== Mus musculus Nsl1, Kinetochore-associated protein NSL1 homolog [Q8K305] ==

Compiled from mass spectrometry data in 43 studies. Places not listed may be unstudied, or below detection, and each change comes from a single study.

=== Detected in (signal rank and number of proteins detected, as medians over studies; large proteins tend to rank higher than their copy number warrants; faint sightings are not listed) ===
* bone marrow inflammatory monocytes: no. 3100 of 6700 (1 study)
* neural progenitor cells: no. 3100 of 6300 (1 study)
* Neuro-2a cells: no. 3400 of 7200 (2 studies, 3300 to 3500)
* CD8+ T cells: no. 3600 of 7100 (3 studies, 3500 to 4400)
* embryonic stem cells: no. 3000 of 5000 (5 studies, 2100 to 5300)
* mIMCD-3 cells: no. 2900 of 4700 (1 study)
* spermatocytes: no. 3600 of 7000 (1 study)
* cytotoxic T cells: no. 3600 of 6800 (2 studies, 3200 to 3900)
* blood progenitor cells: no. 4100 of 8300 (1 study)
* CD4+ T cells: no. 3500 of 6100 (3 studies, 3200 to 4400)
* B16-F10 cells: no. 4000 of 7400 (1 study)
* round spermatids: no. 3900 of 7000 (1 study)
* lung adenocarcinoma cells: no. 3500 of 5500 (1 study)
* IMG microglial cells: no. 4400 of 8300 (1 study)
* Th2 cells: no. 4300 of 7200 (2 studies, 4200 to 4300)
* MutuDC cells: no. 4100 of 6400 (1 study)
* anterior presomitic mesoderm: no. 4400 of 7500 (1 study)
* embryonic fibroblasts: no. 4200 of 6600 (2 studies, 3800 to 4500)
* somites: no. 4500 of 7500 (1 study)
* B cells: no. 4700 of 7500 (1 study)
* spermatogonia: no. 4600 of 7300 (1 study)
* T cells: no. 4700 of 7400 (1 study)
* posterior presomitic mesoderm: no. 4700 of 7400 (1 study)
* lymph node T cells: no. 4700 of 7000 (1 study)
* spinal cord stem cell cultures: no. 5200 of 7700 (1 study)
* hepatoma cells: no. 5900 of 8600 (1 study)

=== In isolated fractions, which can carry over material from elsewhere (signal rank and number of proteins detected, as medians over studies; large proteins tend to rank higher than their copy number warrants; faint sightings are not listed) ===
* embryonic stem cells, chromatin: no. 2000 of 7900 (1 study)

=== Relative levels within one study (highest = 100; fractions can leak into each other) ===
* fractions of neural stem cells: nucleus 100, whole 32, cytosol 17

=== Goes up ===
* B cells purified from lymph nodes of adult C57BL/6 mice; anti-CD40 + IL-4 (40 h) vs naive: quantified only in CD40 + IL-4 (n=3)
* B cells purified from lymph nodes of adult C57BL/6 mice; anti-IgM (40 h) vs naive: quantified only in IgM (n=3)
* B cells purified from lymph nodes of adult C57BL/6 mice; anti-IgM + anti-CD40 (40 h) vs naive: quantified only in IgM + CD40 (n=3)
* B cells purified from lymph nodes of adult C57BL/6 mice; anti-IgM + anti-CD40 + IL-4 (40 h) vs naive: quantified only in IgM + CD40 + IL-4 (n=3)
* B cells purified from lymph nodes of adult C57BL/6 mice; anti-IgM + IL-4 (40 h) vs naive: quantified only in IgM + IL-4 (n=3)

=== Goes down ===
* primary B cells from mouse lymph nodes, activated in culture; rapamycin vs no rapamycin, both with anti-IgM + anti-CD40 + IL-4: quantified only in IgM+CD40+IL-4 (n=3)
* splenic CD23+ B cells from mice, purified and stimulated in vitro; TLR9 ligand added vs none, in wild-type B cells stimulated with anti-IgM and anti-CD40: 1.4× (n=4)
* splenic CD23+ B cells from mice, purified and stimulated in vitro; TLR9 ligand added vs none, in Rock1 knockout B cells stimulated with anti-IgM and anti-CD40: 1.5× (n=4)
* cytoplasmic fraction of bone marrow cells from INR leukemic mice co-cultured with bone marrow endothelial cells; Compound 27 Elovl1 inhibitor (5 days) vs vehicle: 1.5× (n=3)
* primary CD4+ T cells from mice transduced with an empty vector; CD3/CD28 activation for 48 h vs non-stimulated, empty vector: 1.8× (n=4)
* mouse EPP2 pancreatic cancer cells with doxycycline-induced Cas9; Ctu1 knockout vs control, both with 50 nM rapamycin: 1.6× (n=5)
* mouse EPP2 pancreatic cancer cells with doxycycline-induced Cas9; Elp3 knockout vs control, both with 50 nM rapamycin: 1.7× (n=5)
* mouse EPP2 pancreatic cancer cells with doxycycline-induced Cas9; 50 nM rapamycin (40 h) vs DMSO in Ctu1 knockout cells: 1.7× (n=5)
* mouse EPP2 pancreatic cancer cells with doxycycline-induced Cas9; 50 nM rapamycin (40 h) vs DMSO in Elp3 knockout cells: 1.6× (n=5)
* cultured primary mouse mast cells; IgE and IL-33 vs untreated: 2× (n=4)
* cultured primary mouse mast cells; IL-4 and IL-33 vs untreated: 2× (n=4)
* cultured primary mouse mast cells; IgE, IL-4 and IL-33 vs untreated: 2.5× (n=4)
* RAW264.7-Dox-Cas9 mouse macrophage cells with Cas9 induced by doxycycline; LPS vs untreated, in ROSA control knockout cells: 2× (n=3)
* sorted male germ cells from mouse testis; round spermatids vs late diplotene spermatocytes: 2.1× (n=3)
* spleen of C57BL/6J mice; 4 weeks vs 1 week of age: 2.5× (n=10)
* in vitro-expanded IL-17-producing γδ T cells from mouse lymph nodes; IL-1β and IL-23 (psoriatic) vs IL-7 alone (homeostatic): 1.7× (n=12)

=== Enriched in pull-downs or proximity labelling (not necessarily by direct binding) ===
* mitotic lysate pellet of metaphase-arrested mouse E14Tg2a embryonic stem cells; flow-sorted mitotic chromosomes vs mitotic lysate pellet: 5× (n=3)

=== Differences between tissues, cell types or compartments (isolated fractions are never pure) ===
* mouse neural stem cells; nucleus vs whole cell input: 3.1× higher (n=4)
* mouse neural stem cells; nucleus vs cytosol: 5.7× higher (n=4)